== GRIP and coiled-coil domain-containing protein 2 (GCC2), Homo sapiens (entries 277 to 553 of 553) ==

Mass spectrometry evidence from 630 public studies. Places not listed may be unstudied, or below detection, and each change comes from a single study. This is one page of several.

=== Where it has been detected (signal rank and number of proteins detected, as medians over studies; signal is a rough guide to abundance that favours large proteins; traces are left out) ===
• skeletal muscle myotubes [no. 2300 of 3600 (1 study)]
• melanoma [no. 3300 of 7400 (2 studies, 1400 to 5100)]
• ChiPS4 cells [no. 2400 of 3900 (1 study)]
• RPMI-8226 cells [no. 3000 of 6200 (2 studies, 2000 to 4000)]
• pelvis [no. 2800 of 5400 (1 study)]
• A549 cells (Homo sapiens with Influenza B virus) [no. 2800 of 5300 (1 study)]
• trophectoderm-like cells [no. 3600 of 8600 (1 study)]
• lung tumor [no. 3100 of 6600 (3 studies, 2600 to 3700)]
• U-87 MG cells [no. 3400 of 7900 (2 studies, 2700 to 4100)]
• GP2d cells [no. 3100 of 6200 (1 study)]
• kidney [no. 3100 of 6400 (1 study)]
• kidney tubules [no. 2700 of 5000 (1 study)]
• DAOY cells [no. 3300 of 7000 (1 study)]
• ileum [no. 2300 of 3500 (1 study)]
• bronchial epithelial cells (Homo sapiens with Severe acute respiratory syndrome-related coronavirus) [no. 2900 of 5400 (1 study)]
• AGS cells [no. 3200 of 6400 (2 studies, 2900 to 3400)]
• Kasumi-1 cells [no. 2400 of 3600 (2 studies, 1900 to 2800)]
• monocyte-derived mature dendritic cells (Homo sapiens with Human alphaherpesvirus 1) [no. 2500 of 3900 (1 study)]
• A1847 cells [no. 2600 of 4400 (1 study)]
• NCI-H2030 cells [no. 3100 of 6200 (1 study)]
• ERα-CALUX cells [no. 2800 of 4700 (1 study)]
• THP-1 cells [no. 3100 of 6000 (6 studies, 1300 to 4000)]
• bladder cancer cell lines [no. 2800 of 4900 (1 study)]
• OECM-1 cells [no. 3300 of 6700 (1 study)]
• H4 neuroglioma cells [no. 2400 of 3500 (1 study)]
• BLM cells [no. 3600 of 7700 (1 study)]
• T2 cells [no. 2800 of 4700 (1 study)]
• SW620 cells [no. 3400 of 6800 (3 studies, 2200 to 3800)]
• pancreas [no. 3300 of 6200 (1 study)]
• monocytes [no. 2600 of 3900 (1 study)]
• pancreatic stroma [no. 3000 of 5300 (1 study)]
• PNT1A cells [no. 3000 of 5300 (1 study)]
• SiHa cells (Homo sapiens with Human papillomavirus type 16) [no. 2600 of 3900 (1 study)]
• AML cells [no. 3300 of 6200 (2 studies, 2000 to 4600)]
• exocrine pancreas parenchyma [no. 3200 of 5900 (1 study)]
• differentiated neural progenitor cells [no. 3200 of 5900 (1 study)]
• U251 cells [no. 3200 of 5700 (2 studies, 1900 to 4400)]
• Capan-2 cells [no. 2900 of 4900 (1 study)]
• craniopharyngioma [no. 3000 of 5300 (1 study)]
• meibomian gland carcinoma cells [no. 2600 of 3800 (1 study)]
• HEK293T cells (Homo sapiens with Severe acute respiratory syndrome coronavirus 2) [no. 3000 of 5200 (1 study)]
• UT-7 cells [no. 3200 of 5900 (1 study)]
• HaCaT cells (Homo sapiens with Human alphaherpesvirus 1) [no. 3200 of 5800 (1 study)]
• mammary epithelial and breast cancer cell lines [no. 2800 of 4300 (1 study)]
• hepatic stellate cells [no. 3400 of 6400 (1 study)]
• HaCaT cells [no. 3900 of 8400 (3 studies, 3100 to 6100)]
• HFF-1 cells [no. 3600 of 7200 (2 studies, 2600 to 4500)]
• monocyte-derived mature dendritic cells (Homo sapiens with Human alphaherpesvirus 2) [no. 2600 of 3800 (1 study)]
• HPNE cells [no. 3000 of 4900 (1 study)]
• PEO1 cells [no. 3400 of 6300 (1 study)]
• bronchial epithelial cells [no. 3100 of 5500 (1 study)]
• tumor pericytes [no. 3200 of 5600 (1 study)]
• ovarian carcinoma [no. 2800 of 4400 (1 study)]
• bronchial epithelial cells (Homo sapiens with Severe acute respiratory syndrome coronavirus 2) [no. 3100 of 5400 (1 study)]
• CD4+ T cells [no. 3700 of 7700 (3 studies, 1600 to 4400)]
• SD-1 cells [no. 3200 of 5700 (1 study)]
• SK-MEL-147 cells [no. 3800 of 8000 (1 study)]
• OCI-AML2 cells [no. 3100 of 5200 (2 studies, 2700 to 3500)]
• EGI-1 cells [no. 3300 of 5800 (1 study)]
• esophagus [no. 3300 of 5900 (2 studies, 2700 to 3900)]
• NT2-D1 cells [no. 3000 of 5000 (1 study)]
• gingival fibroblasts (Homo sapiens with Human alphaherpesvirus 1) [no. 3100 of 5200 (1 study)]
• PSN1 cells [no. 4100 of 8900 (1 study)]
• iPSC-derived cardiac cells [no. 3600 of 6800 (1 study)]
• OV231 cells [no. 3700 of 7200 (1 study)]
• VL-17A cells [no. 3400 of 6100 (1 study)]
• pluripotent stem cells [no. 3300 of 5600 (1 study)]
• low-grade serous ovarian carcinoma cell lines [no. 3200 of 5500 (1 study)]
• NB1 cells [no. 4000 of 8300 (2 studies, 2400 to 5500)]
• RPTEC/TERT1 cells [no. 2800 of 4000 (1 study)]
• SW480 cells [no. 3800 of 7400 (6 studies, 2200 to 4100)]
• iPSC-derived cardiomyocytes [no. 4100 of 8600 (2 studies, 3900 to 4300)]
• T cells [no. 2900 of 4400 (1 study)]
• NB4 cells [no. 3400 of 6000 (1 study)]
• H4 cells [no. 3100 of 5100 (1 study)]
• H441 cells [no. 3800 of 7600 (3 studies, 1000 to 4200)]
• 143B cells [no. 3000 of 4500 (1 study)]
• hippocampus [no. 2800 of 4100 (1 study)]
• MM6 cells [no. 3400 of 5900 (1 study)]
• skin-derived mast cells [no. 2800 of 4100 (1 study)]
• iPSC-derived macrophages [no. 4200 of 9100 (1 study)]
• ovarian tumor [no. 3800 of 7300 (3 studies, 2600 to 4500)]
• MEG-01 cells [no. 3800 of 7300 (2 studies, 3400 to 4300)]
• lung microvascular endothelial cells [no. 3100 of 4600 (1 study)]
• iPSC-derived neurons [no. 3400 of 5700 (2 studies, 2700 to 4100)]
• KM12C cells [no. 3800 of 6800 (1 study)]
• HMy2.C1R cells [no. 4000 of 7700 (1 study)]
• SKM-1 cells [no. 3600 of 6000 (1 study)]
• MCF10A cells [no. 3800 of 6800 (4 studies, 2000 to 5700)]
• MelJuSo cells [no. 3800 of 6700 (1 study)]
• prostate cancer cells [no. 4200 of 8400 (2 studies, 3900 to 4500)]
• KM12SM cells [no. 3800 of 6700 (1 study)]
• A431 cells [no. 4100 of 8000 (2 studies, 3900 to 4400)]
• CD4+CCR6+ T cells [no. 3300 of 5000 (1 study)]
• Mono-Mac-6 cells [no. 3600 of 6000 (1 study)]
• SNU-387 cells [no. 3700 of 6300 (2 studies, 3200 to 4200)]
• liver [no. 3800 of 6500 (4 studies, 1600 to 4600)]
• induced neurons [no. 4100 of 7600 (3 studies, 3200 to 4800)]
• hepatocytes [no. 3400 of 5100 (1 study)]
• breast [no. 3600 of 5900 (1 study)]
• N/TERT-1 keratinocytes [no. 3900 of 6900 (1 study)]
• SIG-M5 cells [no. 3600 of 5800 (1 study)]
• keratinocytes [no. 3300 of 4900 (1 study)]
• LX-2 cells [no. 4100 of 7300 (2 studies, 3500 to 4600)]
• vertebra [no. 3600 of 5700 (1 study)]
• PANC-1 cells [no. 4000 of 7200 (4 studies, 2700 to 5100)]
• patient-derived tumoroids [no. 3900 of 6600 (1 study)]
• myotubes [no. 3400 of 4800 (1 study)]
• GSC456 glioblastoma stem cells [no. 4100 of 7000 (1 study)]
• monocyte-derived macrophages [no. 3700 of 5800 (3 studies, 2900 to 3900)]
• H1299 cells [no. 4200 of 7500 (2 studies, 4000 to 4400)]
• germinal vesicle oocytes [no. 3800 of 6000 (1 study)]
• MOLM-13 cells [no. 4300 of 7600 (2 studies, 3400 to 5200)]
• HEL92.1.7 cells [no. 3800 of 5800 (1 study)]
• liver metastasis [no. 4100 of 7000 (1 study)]
• PLB-985 cells [no. 3800 of 5900 (1 study)]
• HUVEC [no. 4600 of 8500 (3 studies, 2600 to 5800)]
• white matter [no. 4200 of 6900 (1 study)]
• OPM-2 cells [no. 4500 of 8100 (1 study)]
• brain organoids (Homo sapiens with Oropouche virus) [no. 3700 of 5200 (1 study)]
• OVCAR-3 cells [no. 4700 of 8700 (2 studies, 4200 to 5200)]
• AC16 cells [no. 4100 of 6500 (2 studies, 3900 to 4300)]
• adrenal gland [no. 4200 of 6900 (2 studies, 4100 to 4400)]
• medulloblastoma [no. 4300 of 7200 (1 study)]
• U1 cells (Homo sapiens with Human immunodeficiency virus 1) [no. 4100 of 6400 (1 study)]
• SEM cells [no. 4700 of 8100 (1 study)]
• skin tumor [no. 4200 of 6500 (1 study)]
• A2780 cells [no. 4500 of 7600 (2 studies, 4300 to 4700)]
• jejunal enterocytes [no. 4100 of 6200 (1 study)]
• kidney tubulointerstitium [no. 4300 of 6800 (1 study)]
• NCI-H1975 cells [no. 4700 of 7900 (1 study)]
• MFM223 and MDA-MB-231 cells [no. 4500 of 6900 (1 study)]
• LP-1 cells [no. 4800 of 8100 (1 study)]
• SET-2 cells [no. 4100 of 5900 (1 study)]
• SW1463 cells [no. 5100 of 8600 (1 study)]
• microglia [no. 4700 of 7200 (1 study)]
• iPSC-derived midbrain progenitor cells [no. 4500 of 6700 (1 study)]
• MV4-11 cells [no. 4800 of 7700 (2 studies, 4100 to 5600)]
• OV81.2 cells [no. 4800 of 7200 (1 study)]
• organotypic epidermis [no. 4700 of 6700 (1 study)]
• iPSC-derived endothelial cells [no. 4700 of 6700 (1 study)]
• QBI-293 cells [no. 4800 of 7000 (1 study)]
• aortic endothelial cells [no. 5400 of 8600 (1 study)]
• cardiac endothelial cells [no. 5300 of 8400 (1 study)]
• liver endothelial cells [no. 5400 of 8400 (1 study)]
• endothelial colony forming cells [no. 5400 of 8300 (1 study)]
• blood outgrowth endothelial cells [no. 5400 of 8300 (1 study)]
• brain endothelial cells [no. 5600 of 8500 (1 study)]
• leukemic stem/progenitor cells [no. 5400 of 7800 (1 study)]
• kidney endothelial cells [no. 5700 of 8500 (1 study)]
• lung endothelial cells [no. 5700 of 8500 (1 study)]
• NCI-H660 cells [no. 6100 of 9500 (1 study)]

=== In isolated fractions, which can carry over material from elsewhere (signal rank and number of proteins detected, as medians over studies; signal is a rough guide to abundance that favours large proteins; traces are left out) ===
• PC-3 cells, membranes [no. 330 of 4600 (1 study)]
• fibroblasts, organelles [no. 440 of 6700 (1 study)]
• fibroblasts, organelles (Homo sapiens with Murine respirovirus) [no. 490 of 6700 (1 study)]
• Huh7 cells, cytoplasm [no. 560 of 5700 (1 study)]
• fibroblasts, nucleus (Homo sapiens with Murine respirovirus) [no. 820 of 6600 (1 study)]
• fibroblasts, nucleus [no. 830 of 6600 (1 study)]
• K562 cells, lysosomal insoluble fraction [no. 720 of 3600 (1 study)]
• fibroblasts, cytosol [no. 990 of 6100 (1 study)]
• fibroblasts, cytosol (Homo sapiens with Murine respirovirus) [no. 1000 of 5900 (1 study)]
• HBEC34-KT cells, culture medium [no. 1100 of 5000 (1 study)]
• K562 cells, lysosomes [no. 950 of 3700 (1 study)]
• K562 cells, NP-40-soluble fraction [no. 1300 of 5400 (1 study)]
• HEK293T cells, microsomes [no. 1800 of 6400 (1 study)]
• glioblastoma cells, mitochondria-associated membranes [no. 2200 of 7500 (1 study)]

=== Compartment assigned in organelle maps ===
• nucleus (UniProt gives cytoplasm and Golgi) [NCI-H1975 cells, NCI-H2009 cells]
• nucleosol (UniProt gives cytoplasm and Golgi) [HCC827 cells, NCI-H322 cells]
• golgi apparatus [liver, HEK293 cells]

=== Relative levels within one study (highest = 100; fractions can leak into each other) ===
• ABC-1 cells 100, RERF-LC-KJ cells 56, PC-3 cells 6
• HCC1419 cells 100, BT-20 cells 77, MCF7 cells 76, HCC38 cells 74, down to HCC1143 cells 54
• SUM185PE cells 100, HCC1937 cells 63, MDA-MB-453 cells 48, HCC1599 cells 34, down to HCC2157 cells 18
• HT-29 cells 100, induced pluripotent stem cells 51, RKO cells 45
• THP-1 cells 100, SD-1 cells 77, UT-7 cells 77, MOLM-13 cells 71, down to KG-1 cells 23
• G-361 cells 100, SK-MEL-3 cells 74, RPMI-7951 cells 65, SH-4 cells 61, down to A375 cells 50
• HEK293T cells 100, SK-N-AS cells 83, Jurkat cells 60, CAL-33 cells 34
• U2OS cells 100, HEK293T cells 97, RPE1 cells 64, HCT116 cells 56
• PLC/PRF/5 cells 100, Huh7 cells 82, SNU-387 cells 73, HuH-1 cells 73, down to HLE cells 38
• K562 cells 100, MCF7 cells 87, BLM cells 77, NCI-H2030 cells 69, down to NCI-H1975 cells 42
• AsPC-1 cells 100, HPAC cells 90, SW1990 cells 84, MIA PaCa-2 cells 67, down to PANC-1 cells 31
• PLC/PRF/5 cells 100, Huh7 cells 83, HuH-1 cells 73, SNU-387 cells 72, down to HLE cells 38
• fractions of neural stem cells: cytosol 100, whole 72, nucleus 16
• MCF-12F cells mitochondria 100, T47D cells mitochondria 78, MDA-MB-231 cells mitochondria 8
• fractions of HEK293T cells: whole 100, microsomes 68, REEP5-positive ER membrane vesicles 56

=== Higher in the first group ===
• PRDX6 knockdown vs control siRNA, both with 4 Gy ionizing radiation — human A549 lung carcinoma cells — 2.1× (n=3)
• ischemia vs 20% oxygen — cultured human bone marrow mesenchymal stem cells — 1.6× (n=3)
• FBL knockdown vs scrambled control, 48 h — cultured human cells — 1.4× (n=3)
• FBL knockdown vs scrambled control, 96 h — cultured human cells — 1.5× (n=3)
• STM METTL3 inhibitor vs DMSO — cultured human cells — 1.4× (n=4)
• Barrett's esophagus vs normal esophagus — esophageal biopsies from humans — 1.6× (n=5)
• 5 µM FRB44 vs untreated — patient-derived GNS166 glioma stem cells cultured as adherent neural stem cell cultures — 1.6× (n=4)
• 5 µM FRB56 vs untreated — patient-derived GNS166 glioma stem cells cultured as adherent neural stem cell cultures — 1.8× (n=4)
• ionizing radiation-induced senescence vs proliferating cells — human hTERT RPE-1 retinal pigment epithelial cells — 1.6× (n=4)
• day 13 of differentiation vs day 0 iPSCs — human Ff-I01 iPSCs differentiated into hepatocyte-like cells in 2D culture — 1.4× (n=3)
• day 17 of differentiation vs day 0 iPSCs — human Ff-I01 iPSCs differentiated into hepatocyte-like cells in 2D culture — 2× (n=2)
• day 21 of differentiation vs day 0 iPSCs — human Ff-I01 iPSCs differentiated into hepatocyte-like cells in 2D culture — 1.6× (n=3)
• hepatocellular carcinoma tumor vs adjacent non-tumor tissue — liver tissue from patients with hepatocellular carcinoma — 3.3× (n=124)
• FGF2 (24 h) vs control — human MCF-7 breast cancer cells — 1.5× (n=3)
• FGF4 (24 h) vs control — human MCF-7 breast cancer cells — 1.6× (n=3)
• STARD7 shRNA knockdown vs control shRNA — human MCF7 breast cancer cells — 1.7× (n=3)
• radioresistant vs parental (radiosensitive) — human MDA-MB-231 triple-negative breast cancer cells — 1.6× (n=3)
• vvDD-IL15 vaccinia virus infection vs mock — human PANC-1 pancreatic carcinoma cells — 1.3× (n=4)
• day 59 duct-like organoids vs day 13 pancreatic progenitors — pancreatic cells differentiated in vitro from human embryonic stem cell line HUES8 — 1.3× (n=3)
• retinoic acid in 10% FBS for 6 days vs undifferentiated — human SH-SY5Y neuroblastoma cells — 1.6× (n=3)
• PMA-differentiated M0 macrophages vs undifferentiated THP-1 monocytes — PMA-differentiated human THP-1 macrophages vs human THP-1 cells — 1.5× (n=3)
• prostratin vs untreated — human U1 promonocytic cells latently infected with HIV-1 — 1.5× (n=3)
• CPSF6 knockdown vs non-silencing control, both at 39 °C — human U-2 OS osteosarcoma cells — 1.6× (n=4)
• 1 nM R1881 for 28 h vs DMSO — human VCaP prostate cancer cells after 2 days in hormone-deprived medium — 1.8× (n=3)

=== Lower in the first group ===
• 5 µM cvxIAA (3 h) vs DMSO (3 h) — human A431 Sac1-degron cells — 2.1× (n=3)
• prototypic OROV BeAn infection vs mock — brain organoids derived from human induced pluripotent stem cells — 1.7× (n=3)
• STBD1 siRNA knockdown vs control siRNA — human clear cell renal cell carcinoma (ccRCC) cell line cells — 1.5× (n=3)
• 30 days of differentiation vs undifferentiated stem cells — human neocortex-derived neuroepithelial stem cell cultures — 1.8× (n=3)
• 20 µM berberine vs DMSO control — human DLD-1 colon cancer cells — 2.2× (n=3, technical repeats)
• 40 µM berberine vs DMSO control — human DLD-1 colon cancer cells — 2.4× (n=3, technical repeats)
• YRDC knockdown vs control knockdown, both in high threonine medium — human GSC456 glioblastoma stem cells — 1.4× (n=4)
• TGFB1 (10 ng/mL, 48 h) vs untreated — human HCCLM3 hepatocellular carcinoma cells — 2.4× (n=3)
• CerS6-Flag transfection vs empty vector — human HEK293T cells — 1.6× (n=4)
• Ngn2-induced neurons (18 days) vs hiPSCs — human hiPSC-derived Ngn2-induced neurons vs human hiPSCs — 2.2× (n=2)
• day 4 vs day 0 of neuronal differentiation — H9 human embryonic stem cells differentiating into induced neurons by NGN2 induction — 1.3× (n=2)
• day 6 vs day 0 of neuronal differentiation — H9 human embryonic stem cells differentiating into induced neurons by NGN2 induction — 1.6× (n=2)
• day 8 vs day 0 of neuronal differentiation — H9 human embryonic stem cells differentiating into induced neurons by NGN2 induction — 1.8× (n=2)
• day 10 vs day 0 of neuronal differentiation — H9 human embryonic stem cells differentiating into induced neurons by NGN2 induction — 1.9× (n=2)
• day 12 vs day 0 of neuronal differentiation — H9 human embryonic stem cells differentiating into induced neurons by NGN2 induction — 2× (n=2)
• day 7 of neuronal induction vs undifferentiated iPSCs — human iPSC-derived cells carrying doxycycline-inducible NGN2, cultured feeder-free — 1.7× (n=3)
• day 14 of neuronal induction vs undifferentiated iPSCs — human iPSC-derived cells carrying doxycycline-inducible NGN2, cultured feeder-free — 1.9× (n=3)
• day 60 vs day 5 of maturation, wild type — human iPSC-derived cardiomyocytes — 3.1× (n=3)
• day 3 of neuronal differentiation vs undifferentiated iPSCs — human KOLF2.1J iPSCs differentiated into neurons in culture — 2.5× (n=5)
• day 7 of neuronal differentiation vs undifferentiated iPSCs — human KOLF2.1J iPSCs differentiated into neurons in culture — 4× (n=5)
• day 10 of neuronal differentiation vs undifferentiated iPSCs — human KOLF2.1J iPSCs differentiated into neurons in culture — 2.6× (n=5)
• day 14 of neuronal differentiation vs undifferentiated iPSCs — human KOLF2.1J iPSCs differentiated into neurons in culture — 4.2× (n=5)
• day 21 of neuronal differentiation vs undifferentiated iPSCs — human KOLF2.1J iPSCs differentiated into neurons in culture — 2.2× (n=5)
• day 5 vs day 0 of doxycycline-induced NGN3 differentiation — human NGN3-inducible iPSC-derived neurons (NGN3m line) differentiated in culture — 2× (n=3)
• chronic BRAF-inhibitor resistant vs parental, both DMSO-treated — human K029A melanoma cells — 1.4× (n=3)
• ATP6V1E1 knockdown vs non-targeting control — lysosomes isolated by Lyso-IP from human K562 CRISPRi cells (total lysosomal extract) — 1.9× (n=3)
• imatinib-resistant ImR vs parental K562, both drug-free — human K562 chronic myeloid leukemia cells and their imatinib-resistant derivative ImR — 1.4× (n=4)
• LIN28A shRNA knockdown vs scrambled shRNA — human imatinib-resistant ImR K562 cells transduced with shRNA — 1.4× (n=3)
• differentiation day 1 (24 h) vs proliferating myoblasts (day -1) — immortalized human KM155C25 skeletal muscle satellite cells — 1.3× (n=3)
• Zika virus Pf13 (48 h) vs mock-infected — human primary myoblasts from quadriceps muscle — quantified only in Mock 48 h (n=3)
• day 8 vs day 0 of neuronal induction, 3D culture — human ReNcell neural stem cells differentiated into neurons — 1.3× (n=2)
• day 18 vs day 0 of neuronal induction, 3D culture — human ReNcell neural stem cells differentiated into neurons — 1.4× (n=2)
• Semliki Forest virus infection vs mock — human THP-1 cells — 3× (n=4)
• H2O2 (60 min) vs untreated — chromatin fraction of human U2OS cells — 2× (n=4)

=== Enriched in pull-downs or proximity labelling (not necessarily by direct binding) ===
• biotin labeling vs no biotin, both after bafilomycin A1 pretreatment — streptavidin pull-downs from human cells expressing miniTurbo-OPTN-GFP — 4.1× (n=4)
• FLAG-MAPK1 pull-down vs empty vector pull-down — anti-FLAG pull-downs from human HCT116 colon cancer cells — 2.7× (n=6)
• BirA*-LSD1 pull-down vs BirA*-NLS — streptavidin pull-downs from human HEK293T cells transiently expressing BirA* fusion proteins — quantified only in LSD1 bait (n=3)
• HDAC1-BirA* pull-down vs BirA*-NLS — streptavidin pull-downs from human HEK293T cells transiently expressing BirA* fusion proteins — quantified only in HDAC1 bait (n=3)
• BirA*-PHF21A pull-down vs BirA*-NLS — streptavidin pull-downs from human HEK293T cells transiently expressing BirA* fusion proteins — quantified only in PHF21A bait (n=3)
• APEX2-HspB2 with equimolar HspB3 vs APEX2-NLS control — streptavidin pull-downs of biotinylated proteins from human HEK293T cells — 2.6× (n=2)
• NUDT5-3xFlag pull-down vs untagged control pull-down — anti-FLAG pull-downs from human HEK293T cells — 2.3× (n=3, technical repeats)
• APEX2-LC3B pull-down vs APEX2 alone — streptavidin pull-downs from VPS37A knockout human U-2 OS cells expressing FLAG-APEX2, starved for 90 min — quantified only in APEX2-LC3B (n=3)
• Rab27a-APEX2 pull-down vs NES-APEX2 pull-down — streptavidin pull-downs of biotinylated proteins from human umbilical vein endothelial cells (HUVEC) — 2.4× (n=3)
• Rab3b-APEX2 pull-down vs NES-APEX2 pull-down — streptavidin pull-downs of biotinylated proteins from human umbilical vein endothelial cells (HUVEC) — 2.9× (n=3)

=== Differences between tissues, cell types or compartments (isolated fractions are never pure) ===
• cancer-associated fibroblasts vs cancer cell lines — Homo sapiens — 2.2× higher (n=3)
• nuclear fraction vs cytoplasmic fraction — Homo sapiens HEK293F cells — 2.4× higher (n=4)
• microsomes vs cell lysate — human HEK293T cells expressing cleavable epitope-tagged REEP5 — 1.5× lower (n=3)
• microsomes vs cell lysate — human HEK293T cells expressing cleavable epitope-tagged SEC61b — 1.3× lower (n=3)
• HT-29 cells vs iPSCs — Homo sapiens — 2× higher (n=3)
• nucleus vs whole cell input — human neural stem cells — 4.3× lower (n=4)
• nucleus vs cytosol — human neural stem cells — 6.2× lower (n=4)

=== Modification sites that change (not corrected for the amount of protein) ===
• S11 phosphorylation (Q8IWJ2): vvDD-IL2 vaccinia virus infection vs mock — human PANC-1 pancreatic carcinoma cells — 1.7× higher (n=4)
• S1483 phosphorylation (Q8IWJ2): 4 days vs 0 min of differentiation — human pluripotent stem cells differentiating into cerebral organoids — 1.6× lower (n=4)
• S1483 phosphorylation (Q8IWJ2): 8 days vs 0 min of differentiation — human pluripotent stem cells differentiating into cerebral organoids — 1.6× lower (n=4)
• S1490 phosphorylation (Q8IWJ2): 10% serum (10 min) vs untreated — human cardiac myocytes (HCM) in culture — 1.8× higher (n=4)
• S1490 phosphorylation (Q8IWJ2): 10% serum (10 min) vs untreated — human ML-1 cells — 2.3× higher (n=4)
• S1490 phosphorylation (Q8IWJ2): cisplatin for 24 h vs untreated, V5 control cells — human OVCAR5 ovarian cancer cells — 55× lower (n=4)
• S236 phosphorylation (Q8IWJ2): DYRK1A(WT)-SFB overexpression vs parental — human RPE-1 retinal pigment epithelial cells — 1.6× higher (n=4)
• S236 phosphorylation (Q8IWJ2): kinase-dead DYRK1A(K188R)-SFB vs wild-type DYRK1A-SFB overexpression — human RPE-1 retinal pigment epithelial cells — 2.2× lower (n=4)
• S446 phosphorylation (Q8IWJ2): DYRK1A(WT)-SFB overexpression vs parental — human RPE-1 retinal pigment epithelial cells — 1.6× higher (n=4)
• S446 phosphorylation (Q8IWJ2): kinase-dead DYRK1A(K188R)-SFB vs wild-type DYRK1A-SFB overexpression — human RPE-1 retinal pigment epithelial cells — 2× lower (n=4)
• S591 phosphorylation (Q8IWJ2): DYRK1A(WT)-SFB overexpression vs parental — human RPE-1 retinal pigment epithelial cells — 1.3× higher (n=4)
• S591 phosphorylation (Q8IWJ2): kinase-dead DYRK1A(K188R)-SFB vs wild-type DYRK1A-SFB overexpression — human RPE-1 retinal pigment epithelial cells — 2× lower (n=4)
• T1500 phosphorylation (Q8IWJ2): 10% serum (10 min) vs untreated — human BT-474 cells — 1.6× higher (n=4)
• T1500 phosphorylation (Q8IWJ2): 10% serum (10 min) vs untreated — human DLD-1 cells — 2.2× higher (n=4)
• T1500 phosphorylation (Q8IWJ2): 10% serum (10 min) vs untreated — human HaCaT cells — 3.9× higher (n=4)
• T1500 phosphorylation (Q8IWJ2): glucagon vs vehicle — human hepatocellular carcinoma cells, phosphopeptide-enriched — 4.9× higher (n=4)
• T1500 phosphorylation (Q8IWJ2): 10% serum (10 min) vs untreated — human ML-1 cells — 2.1× higher (n=4)
• T1500 phosphorylation (Q8IWJ2): 2 µM rosiglitazone vs solvent control — differentiated human SGBS adipocytes at day 12 — 2.6× higher (n=4)